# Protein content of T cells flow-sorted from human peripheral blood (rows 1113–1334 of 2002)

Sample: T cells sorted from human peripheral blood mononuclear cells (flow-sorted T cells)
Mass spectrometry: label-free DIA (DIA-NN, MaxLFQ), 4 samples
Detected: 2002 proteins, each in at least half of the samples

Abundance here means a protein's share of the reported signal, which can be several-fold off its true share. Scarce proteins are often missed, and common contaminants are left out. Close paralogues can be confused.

| rank | gene | name | abundance (ppm) | found in |
| --- | --- | --- | --- | --- |
| 1113 | EIF2A | Eukaryotic translation initiation factor 2A | 81 | 4/4 |
| 1114 | FLOT1 | Flotillin-1 | 81 | 4/4 |
| 1115 | PPCS | Phosphopantothenate--cysteine ligase | 81 | 4/4 |
| 1116 | MYO18A | Unconventional myosin-XVIIIa | 81 | 4/4 |
| 1117 | SRP72 | Signal recognition particle subunit SRP72 | 81 | 4/4 |
| 1118 | SUMO1 | Small ubiquitin-related modifier 1 | 81 | 3/4 |
| 1119 | ADPRS | ADP-ribosylhydrolase ARH3 | 80 | 4/4 |
| 1120 | PIN4 | Peptidyl-prolyl cis-trans isomerase NIMA-interacting 4 | 80 | 4/4 |
| 1121 | NCK1 | SH2/SH3 adapter protein NCK1 | 80 | 4/4 |
| 1122 | NAA10 | N-alpha-acetyltransferase 10 | 80 | 4/4 |
| 1123 | UBQLN1 | Ubiquilin-1 | 80 | 4/4 |
| 1124 | Q6ZSR9 | Uncharacterized protein FLJ45252 | 80 | 4/4 |
| 1125 | ADSL | Adenylosuccinate lyase | 80 | 4/4 |
| 1126 | CAD | Multifunctional protein CAD | 79 | 4/4 |
| 1127 | TTLL12 | Tubulin--tyrosine ligase-like protein 12 | 79 | 4/4 |
| 1128 | NUP93 | Nuclear pore complex protein Nup93 | 79 | 4/4 |
| 1129 | MYOF | Myoferlin | 79 | 3/4 |
| 1130 | ACADS | Short-chain specific acyl-CoA dehydrogenase, mitochondrial | 79 | 4/4 |
| 1131 | FASN | Fatty acid synthase | 79 | 4/4 |
| 1132 | BZW1 | eIF5-mimic protein 2 | 79 | 3/4 |
| 1133 | OSBP | Oxysterol-binding protein 1 | 79 | 4/4 |
| 1134 | DHRS7 | Dehydrogenase/reductase SDR family member 7 | 79 | 4/4 |
| 1135 | YY1 | Transcriptional repressor protein YY1 | 78 | 4/4 |
| 1136 | CHMP1B | Charged multivesicular body protein 1b | 78 | 4/4 |
| 1137 | COPZ1 | Coatomer subunit zeta-1 | 78 | 4/4 |
| 1138 | NSUN2 | RNA cytosine C(5)-methyltransferase NSUN2 | 78 | 4/4 |
| 1139 | ARL8B | ADP-ribosylation factor-like protein 8B | 78 | 4/4 |
| 1140 | SASH3 | SAM and SH3 domain-containing protein 3 | 78 | 3/4 |
| 1141 | WARS1 | Tryptophan--tRNA ligase, cytoplasmic | 77 | 3/4 |
| 1142 | ANKRD44 | Serine/threonine-protein phosphatase 6 regulatory ankyrin repeat subunit B | 77 | 4/4 |
| 1143 | PRPF6 | Pre-mRNA-processing factor 6 | 77 | 4/4 |
| 1144 | ARF4 | ADP-ribosylation factor 4 | 77 | 4/4 |
| 1145 | GLRX3 | Glutaredoxin-3 | 77 | 4/4 |
| 1146 | ELMO1 | Engulfment and cell motility protein 1 | 77 | 4/4 |
| 1147 | ACAP2 | Arf-GAP with coiled-coil, ANK repeat and PH domain-containing protein 2 | 77 | 4/4 |
| 1148 | EIF3A | Eukaryotic translation initiation factor 3 subunit A | 76 | 4/4 |
| 1149 | ZRANB2 | Zinc finger Ran-binding domain-containing protein 2 | 76 | 4/4 |
| 1150 | SBF1 | Myotubularin-related protein 5 | 76 | 3/4 |
| 1151 | TRIM29 | Tripartite motif-containing protein 29 | 76 | 3/4 |
| 1152 | SNRPB/SNRPN | Small nuclear ribonucleoprotein-associated proteins B and B' | 76 | 4/4 |
| 1153 | MX1 | Interferon-induced GTP-binding protein Mx1 | 76 | 4/4 |
| 1154 | CASP1 | Caspase-1 | 75 | 4/4 |
| 1155 | CCDC6 | Coiled-coil domain-containing protein 6 | 75 | 4/4 |
| 1156 | PPP2R2A | Serine/threonine-protein phosphatase 2A 55 kDa regulatory subunit B alpha isoform | 75 | 4/4 |
| 1157 | PSMB5 | Proteasome subunit beta type-5 | 75 | 3/4 |
| 1158 | PCYT1A | Choline-phosphate cytidylyltransferase A | 75 | 4/4 |
| 1159 | SERPINB6 | Serpin B6 | 75 | 4/4 |
| 1160 | TCERG1 | Transcription elongation regulator 1 | 75 | 4/4 |
| 1161 | GCLM | Glutamate--cysteine ligase regulatory subunit | 75 | 4/4 |
| 1162 | SNX2 | Sorting nexin-2 | 75 | 4/4 |
| 1163 | DTYMK | Thymidylate kinase | 75 | 3/4 |
| 1164 | CNP | 2',3'-cyclic-nucleotide 3'-phosphodiesterase | 75 | 4/4 |
| 1165 | PEPD | Xaa-Pro dipeptidase | 75 | 4/4 |
| 1166 | EPS15L1 | Epidermal growth factor receptor substrate 15-like 1 | 74 | 4/4 |
| 1167 | FBP1 | Fructose-1,6-bisphosphatase 1 | 74 | 4/4 |
| 1168 | SMCHD1 | Structural maintenance of chromosomes flexible hinge domain-containing protein 1 | 74 | 4/4 |
| 1169 | PSPC1 | Paraspeckle component 1 | 74 | 4/4 |
| 1170 | MAPK3 | Mitogen-activated protein kinase 3 | 73 | 4/4 |
| 1171 | GPS1 | COP9 signalosome complex subunit 1 | 73 | 4/4 |
| 1172 | PSMD12 | 26S proteasome non-ATPase regulatory subunit 12 | 73 | 4/4 |
| 1173 | EIF4G1 | Eukaryotic translation initiation factor 4 gamma 1 | 73 | 4/4 |
| 1174 | UBA3 | NEDD8-activating enzyme E1 catalytic subunit | 73 | 4/4 |
| 1175 | SRPRB | Signal recognition particle receptor subunit beta | 73 | 4/4 |
| 1176 | TPR | Nucleoprotein TPR | 73 | 4/4 |
| 1177 | WASF2 | Actin-binding protein WASF2 | 73 | 4/4 |
| 1178 | STING1 | Stimulator of interferon genes protein | 72 | 4/4 |
| 1179 | DDX19A/DDX19B | ATP-dependent RNA helicase DDX19A | 72 | 4/4 |
| 1180 | FKBP4 | Peptidyl-prolyl cis-trans isomerase FKBP4 | 72 | 4/4 |
| 1181 | SUGT1 | Protein SGT1 homolog | 72 | 4/4 |
| 1182 | DCTN1 | Dynactin subunit 1 | 72 | 4/4 |
| 1183 | PXN | Paxillin | 72 | 4/4 |
| 1184 | SRP54 | Signal recognition particle subunit SRP54 | 72 | 4/4 |
| 1185 | NFKB2 | Nuclear factor NF-kappa-B p100 subunit | 72 | 4/4 |
| 1186 | POLR2C | DNA-directed RNA polymerase II subunit RPB3 | 71 | 4/4 |
| 1187 | PITHD1 | PITH domain-containing protein 1 | 71 | 4/4 |
| 1188 | PRRC2C | Protein PRRC2C | 71 | 4/4 |
| 1189 | MLEC | Malectin | 71 | 4/4 |
| 1190 | BLVRB | Flavin reductase (NADPH) | 71 | 4/4 |
| 1191 | HINT2 | Adenosine 5'-monophosphoramidase HINT2 | 71 | 4/4 |
| 1192 | SYNCRIP | Heterogeneous nuclear ribonucleoprotein Q | 71 | 4/4 |
| 1193 | ERP44 | Endoplasmic reticulum resident protein 44 | 70 | 4/4 |
| 1194 | GATAD2B | Transcriptional repressor p66-beta | 70 | 4/4 |
| 1195 | SH3GL1 | Endophilin-A2 | 70 | 4/4 |
| 1196 | LSM14A | Protein LSM14 homolog A | 70 | 3/4 |
| 1197 | CPSF1 | Cleavage and polyadenylation specificity factor subunit 1 | 70 | 4/4 |
| 1198 | SEPTIN11 | Septin-11 | 69 | 4/4 |
| 1199 | NIF3L1 | NIF3-like protein 1 | 69 | 4/4 |
| 1200 | LETM1 | Mitochondrial proton/calcium exchanger protein | 69 | 4/4 |
| 1201 | HDDC3 | Guanosine-3',5'-bis(diphosphate) 3'-pyrophosphohydrolase MESH1 | 69 | 3/4 |
| 1202 | TMX3 | Protein disulfide-isomerase TMX3 | 69 | 4/4 |
| 1203 | RAB6A | Ras-related protein Rab-6A | 69 | 4/4 |
| 1204 | CWC15 | Spliceosome-associated protein CWC15 homolog | 69 | 3/4 |
| 1205 | PSMD1 | 26S proteasome non-ATPase regulatory subunit 1 | 69 | 4/4 |
| 1206 | MESD | LRP chaperone MESD | 69 | 4/4 |
| 1207 | STRAP | Serine-threonine kinase receptor-associated protein | 69 | 4/4 |
| 1208 | PDS5B | Sister chromatid cohesion protein PDS5 homolog B | 68 | 4/4 |
| 1209 | RANBP2 | E3 SUMO-protein ligase RanBP2 | 68 | 4/4 |
| 1210 | EMG1 | Ribosomal RNA small subunit methyltransferase NEP1 | 68 | 4/4 |
| 1211 | CBL | E3 ubiquitin-protein ligase CBL | 68 | 3/4 |
| 1212 | TOP1 | DNA topoisomerase 1 | 68 | 4/4 |
| 1213 | SNX6 | Sorting nexin-6 | 68 | 4/4 |
| 1214 | ITPA | Inosine triphosphate pyrophosphatase | 68 | 3/4 |
| 1215 | PML | Protein PML | 67 | 4/4 |
| 1216 | PSMD6 | 26S proteasome non-ATPase regulatory subunit 6 | 67 | 4/4 |
| 1217 | SH3GLB2 | Endophilin-B2 | 67 | 4/4 |
| 1218 | ARRB1 | Beta-arrestin-1 | 67 | 4/4 |
| 1219 | STX7 | Syntaxin-7 | 67 | 4/4 |
| 1220 | PSMD9 | 26S proteasome non-ATPase regulatory subunit 9 | 67 | 4/4 |
| 1221 | MYH10 | Myosin-10 | 66 | 3/4 |
| 1222 | NDUFS4 | NADH dehydrogenase [ubiquinone] iron-sulfur protein 4, mitochondrial | 66 | 4/4 |
| 1223 | TIMM50 | Mitochondrial import inner membrane translocase subunit TIM50 | 66 | 4/4 |
| 1224 | RNF213 | E3 ubiquitin-protein ligase RNF213 | 65 | 4/4 |
| 1225 | GMPS | GMP synthase [glutamine-hydrolyzing] | 65 | 4/4 |
| 1226 | GLO1 | Lactoylglutathione lyase | 65 | 3/4 |
| 1227 | ACIN1 | Apoptotic chromatin condensation inducer in the nucleus | 65 | 4/4 |
| 1228 | PLCB2 | 1-phosphatidylinositol 4,5-bisphosphate phosphodiesterase beta-2 | 65 | 4/4 |
| 1229 | PKN1 | Serine/threonine-protein kinase N1 | 65 | 4/4 |
| 1230 | PTPRCAP | Protein tyrosine phosphatase receptor type C-associated protein | 65 | 4/4 |
| 1231 | DDOST | Dolichyl-diphosphooligosaccharide--protein glycosyltransferase 48 kDa subunit | 65 | 4/4 |
| 1232 | PIK3R1 | Phosphatidylinositol 3-kinase regulatory subunit alpha | 65 | 4/4 |
| 1233 | SCPEP1 | Retinoid-inducible serine carboxypeptidase | 65 | 3/4 |
| 1234 | UBE2D3 | Ubiquitin-conjugating enzyme E2 D3 | 65 | 4/4 |
| 1235 | NDUFS7 | NADH dehydrogenase [ubiquinone] iron-sulfur protein 7, mitochondrial | 65 | 4/4 |
| 1236 | RPIA | Ribose-5-phosphate isomerase | 64 | 3/4 |
| 1237 | DDX5 | Probable ATP-dependent RNA helicase DDX5 | 64 | 4/4 |
| 1238 | UFL1 | E3 UFM1-protein ligase 1 | 64 | 4/4 |
| 1239 | ATP5F1D | ATP synthase F(1) complex subunit delta, mitochondrial | 64 | 4/4 |
| 1240 | TLE3 | Transducin-like enhancer protein 3 | 64 | 3/4 |
| 1241 | UBXN1 | UBX domain-containing protein 1 | 64 | 4/4 |
| 1242 | CRYBG1 | Beta/gamma crystallin domain-containing protein 1 | 64 | 4/4 |
| 1243 | MAGT1 | Dolichyl-diphosphooligosaccharide--protein glycosyltransferase subunit MAGT1 | 64 | 3/4 |
| 1244 | BPNT1 | 3'(2'),5'-bisphosphate nucleotidase 1 | 64 | 4/4 |
| 1245 | PPIH | Peptidyl-prolyl cis-trans isomerase H | 63 | 4/4 |
| 1246 | RGS14 | Regulator of G-protein signaling 14 | 63 | 4/4 |
| 1247 | MYH7 | Myosin-7 | 63 | 4/4 |
| 1248 | MGST3 | Glutathione S-transferase 3, mitochondrial | 63 | 3/4 |
| 1249 | THYN1 | Thymocyte nuclear protein 1 | 63 | 4/4 |
| 1250 | MAT2A | S-adenosylmethionine synthase isoform type-2 | 63 | 4/4 |
| 1251 | ATP1B3 | Sodium/potassium-transporting ATPase subunit beta-3 | 63 | 4/4 |
| 1252 | SCAMP3 | Secretory carrier-associated membrane protein 3 | 63 | 4/4 |
| 1253 | DFFA | DNA fragmentation factor subunit alpha | 63 | 4/4 |
| 1254 | SMAP2 | Stromal membrane-associated protein 2 | 63 | 4/4 |
| 1255 | STXBP2 | Syntaxin-binding protein 2 | 63 | 4/4 |
| 1256 | AP1M1 | AP-1 complex subunit mu-1 | 63 | 4/4 |
| 1257 | NECAP2 | Adaptin ear-binding coat-associated protein 2 | 63 | 4/4 |
| 1258 | DDX3X | ATP-dependent RNA helicase DDX3X | 62 | 4/4 |
| 1259 | PANK4 | 4'-phosphopantetheine phosphatase | 62 | 4/4 |
| 1260 | GRK6 | G protein-coupled receptor kinase 6 | 62 | 4/4 |
| 1261 | UBE2M | NEDD8-conjugating enzyme Ubc12 | 62 | 3/4 |
| 1262 | PMPCA | Mitochondrial-processing peptidase subunit alpha | 62 | 4/4 |
| 1263 | SFXN3 | Sideroflexin-3 | 62 | 3/4 |
| 1264 | PPP2R5D | Serine/threonine-protein phosphatase 2A 56 kDa regulatory subunit delta isoform | 62 | 3/4 |
| 1265 | POLR2B | DNA-directed RNA polymerase II subunit RPB2 | 61 | 4/4 |
| 1266 | SGSH | N-sulphoglucosamine sulphohydrolase | 61 | 4/4 |
| 1267 | CCS | Copper chaperone for superoxide dismutase | 61 | 4/4 |
| 1268 | RRBP1 | Ribosome-binding protein 1 | 61 | 3/4 |
| 1269 | TRA2A | Transformer-2 protein homolog alpha | 61 | 4/4 |
| 1270 | TOP2B | DNA topoisomerase 2-beta | 61 | 4/4 |
| 1271 | PPP2CB/PPP2CA | Serine/threonine-protein phosphatase 2A catalytic subunit beta isoform | 61 | 4/4 |
| 1272 | HSD17B4 | Peroxisomal multifunctional enzyme type 2 | 61 | 4/4 |
| 1273 | CCAR1 | Cell division cycle and apoptosis regulator protein 1 | 60 | 4/4 |
| 1274 | UNC13D | Protein unc-13 homolog D | 60 | 4/4 |
| 1275 | PEF1 | Peflin | 60 | 3/4 |
| 1276 | HIP1 | Huntingtin-interacting protein 1 | 60 | 3/4 |
| 1277 | ECI1 | Enoyl-CoA delta isomerase 1, mitochondrial | 60 | 4/4 |
| 1278 | IDH3G | Isocitrate dehydrogenase [NAD] subunit gamma, mitochondrial | 60 | 4/4 |
| 1279 | PPM1G | Protein phosphatase 1G | 60 | 4/4 |
| 1280 | XRN2 | 5'-3' exoribonuclease 2 | 60 | 4/4 |
| 1281 | DDI2 | Protein DDI1 homolog 2 | 60 | 4/4 |
| 1282 | BCAT2 | Branched-chain-amino-acid aminotransferase, mitochondrial | 60 | 4/4 |
| 1283 | CSRP1 | Cysteine and glycine-rich protein 1 | 59 | 4/4 |
| 1284 | SUCLA2 | Succinate--CoA ligase [ADP-forming] subunit beta, mitochondrial | 59 | 4/4 |
| 1285 | SNW1 | SNW domain-containing protein 1 | 59 | 4/4 |
| 1286 | SMARCB1 | SWI/SNF-related matrix-associated actin-dependent regulator of chromatin subfamily B member 1 | 59 | 3/4 |
| 1287 | COX5A | Cytochrome c oxidase subunit 5A, mitochondrial | 59 | 4/4 |
| 1288 | MX2 | Interferon-induced GTP-binding protein Mx2 | 59 | 4/4 |
| 1289 | ALDH16A1 | Aldehyde dehydrogenase family 16 member A1 | 59 | 4/4 |
| 1290 | MCMBP | Mini-chromosome maintenance complex-binding protein | 59 | 3/4 |
| 1291 | C11orf54 | Ester hydrolase C11orf54 | 59 | 3/4 |
| 1292 | PDE12 | 2',5'-phosphodiesterase 12 | 59 | 4/4 |
| 1293 | DCK | Deoxycytidine kinase | 59 | 4/4 |
| 1294 | GTF2I | General transcription factor II-I | 59 | 4/4 |
| 1295 | ME1 | NADP-dependent malic enzyme | 59 | 3/4 |
| 1296 | TSG101 | Tumor susceptibility gene 101 protein | 58 | 3/4 |
| 1297 | KLC1 | Kinesin light chain 1 | 58 | 4/4 |
| 1298 | SF3B6 | Splicing factor 3B subunit 6 | 58 | 3/4 |
| 1299 | DOCK10 | Dedicator of cytokinesis protein 10 | 58 | 4/4 |
| 1300 | CDC5L | Cell division cycle 5-like protein | 58 | 4/4 |
| 1301 | AP2A1 | AP-2 complex subunit alpha-1 | 58 | 4/4 |
| 1302 | PCYOX1 | Prenylcysteine oxidase 1 | 58 | 4/4 |
| 1303 | SNRNP40 | U5 small nuclear ribonucleoprotein 40 kDa protein | 58 | 4/4 |
| 1304 | NIT2 | Omega-amidase NIT2 | 58 | 4/4 |
| 1305 | RAB27A | Ras-related protein Rab-27A | 58 | 3/4 |
| 1306 | CMPK1 | UMP-CMP kinase | 58 | 4/4 |
| 1307 | SAFB | Scaffold attachment factor B1 | 57 | 3/4 |
| 1308 | TMTC3 | Protein O-mannosyl-transferase TMTC3 | 57 | 4/4 |
| 1309 | VPS13C | Intermembrane lipid transfer protein VPS13C | 57 | 4/4 |
| 1310 | ARL8A | ADP-ribosylation factor-like protein 8A | 57 | 4/4 |
| 1311 | DVL2 | Segment polarity protein dishevelled homolog DVL-2 | 57 | 3/4 |
| 1312 | IL1RN | Interleukin-1 receptor antagonist protein | 56 | 4/4 |
| 1313 | EIF5 | Eukaryotic translation initiation factor 5 | 56 | 4/4 |
| 1314 | ETHE1 | Persulfide dioxygenase ETHE1, mitochondrial | 56 | 4/4 |
| 1315 | HSPH1 | Heat shock protein 105 kDa | 56 | 4/4 |
| 1316 | CEP41 | Centrosomal protein of 41 kDa | 56 | 3/4 |
| 1317 | KIF2A | Kinesin-like protein KIF2A | 56 | 4/4 |
| 1318 | GNAS | Guanine nucleotide-binding protein G(s) subunit alpha isoforms XLas | 56 | 4/4 |
| 1319 | KIF5B | Kinesin-1 heavy chain | 56 | 4/4 |
| 1320 | NUDCD2 | NudC domain-containing protein 2 | 56 | 4/4 |
| 1321 | NDUFB11 | NADH dehydrogenase [ubiquinone] 1 beta subcomplex subunit 11, mitochondrial | 55 | 3/4 |
| 1322 | POLD1 | DNA polymerase delta catalytic subunit | 55 | 3/4 |
| 1323 | XPO7 | Exportin-7 | 55 | 4/4 |
| 1324 | SAR1A | Small COPII coat GTPase SAR1A | 55 | 4/4 |
| 1325 | CDS2 | Phosphatidate cytidylyltransferase 2 | 55 | 3/4 |
| 1326 | SEC23A | Protein transport protein Sec23A | 55 | 4/4 |
| 1327 | CHMP4A | Charged multivesicular body protein 4a | 55 | 3/4 |
| 1328 | EIF5B | Eukaryotic translation initiation factor 5B | 54 | 4/4 |
| 1329 | IMPA2 | Inositol monophosphatase 2 | 54 | 3/4 |
| 1330 | AIF1 | Allograft inflammatory factor 1 | 54 | 3/4 |
| 1331 | LONP1 | Lon protease homolog, mitochondrial | 54 | 4/4 |
| 1332 | NOLC1 | Nucleolar and coiled-body phosphoprotein 1 | 54 | 4/4 |
| 1333 | CAPRIN1 | Caprin-1 | 54 | 4/4 |
| 1334 | SGTB | Small glutamine-rich tetratricopeptide repeat-containing protein beta | 53 | 4/4 |